CgABP260 (Q90WF0) in Gallus gallus

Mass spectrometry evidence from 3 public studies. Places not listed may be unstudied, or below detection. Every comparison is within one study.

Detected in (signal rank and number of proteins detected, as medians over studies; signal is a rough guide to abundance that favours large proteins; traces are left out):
* breast muscle: rank 51 of 1300 (1 study)
* embryonic fibroblasts: rank 170 of 2300 (1 study)
* chondrogenic micromass culture: rank 1800 of 5900 (1 study)

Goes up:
* day 6 vs day 1 of chondrogenic culture [chondrogenic micromass cultures from chicken embryonic limb bud chondroprogenitor cells]: 3.1-fold (n=3)